Title: Caenorhabditis elegans ttr-14 (TransThyretin-Related family domain) [Q22192]

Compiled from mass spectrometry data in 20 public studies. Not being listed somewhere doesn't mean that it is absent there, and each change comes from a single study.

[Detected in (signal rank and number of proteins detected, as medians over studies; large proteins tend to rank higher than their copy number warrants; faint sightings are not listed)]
* young adult [no. 1200 of 5200 (2 studies, 1100 to 1200)]
* whole animal [no. 1300 of 5000 (3 studies, 930 to 2100)]
* whole worm [no. 890 of 1400 (1 study)]
* whole body [no. 1700 of 5100 (4 studies, 1000 to 2000)]
* adult worm [no. 1200 of 2100 (1 study)]
* whole organism [no. 1700 of 4100 (6 studies, 1100 to 3400)]
* gonad [no. 1400 of 2500 (1 study)]

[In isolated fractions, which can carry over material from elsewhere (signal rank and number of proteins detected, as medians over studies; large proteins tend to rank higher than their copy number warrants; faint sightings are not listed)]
* whole animal, insoluble fraction [no. 1100 of 3900 (1 study)]

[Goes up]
* insoluble protein aggregates from Caenorhabditis elegans; day 6 vs day 0, wild type: 1.7x (n=3)
* whole 4-day-old adult Caenorhabditis elegans EG1285 unc-47p::GFP GABAergic reporter worms; 200 µg/mL silica nanoparticles vs water mock control: 1.5x (n=6)

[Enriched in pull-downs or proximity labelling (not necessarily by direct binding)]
* anti-GFP immunoprecipitates from Caenorhabditis elegans animals; ENDU-2::EGFP pull-down vs control pull-down: quantified only in ENDU-2 IP (n=2)